# Whole-cell proteome of Mtf2 mutant versus wild-type mouse embryonic stem cells

MTF2 (also called PCL2) is an accessory subunit of the PRC2.1 form of Polycomb Repressive Complex 2. It helps recruit the complex to CpG-rich DNA, where PRC2 trimethylates histone H3 lysine 27 to repress genes. Mouse embryonic stem cells homozygous for a gene-trap allele of Mtf2 were compared with wild-type cells by label-free whole-cell proteomics.

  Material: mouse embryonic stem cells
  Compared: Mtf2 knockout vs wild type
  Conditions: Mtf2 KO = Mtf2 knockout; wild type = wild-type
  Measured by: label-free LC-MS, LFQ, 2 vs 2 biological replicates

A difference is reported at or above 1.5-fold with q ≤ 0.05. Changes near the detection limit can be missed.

Of 3185 proteins compared, none was higher and 1 lower in “Mtf2 KO” than in “wild type”.

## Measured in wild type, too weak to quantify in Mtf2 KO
Metal-response element-binding transcription factor 2 (Mtf2): 2/2 replicates.

MTF2 itself was detected in wild-type cells but not in the mutant, which confirms the knockout. With two replicates per group, the test can detect only large changes. The study reports a global proteome similar to wild type, although histones as a class read about twofold higher in the mutant. Effects on PRC2 recruitment to chromatin would not be visible at the level of total protein.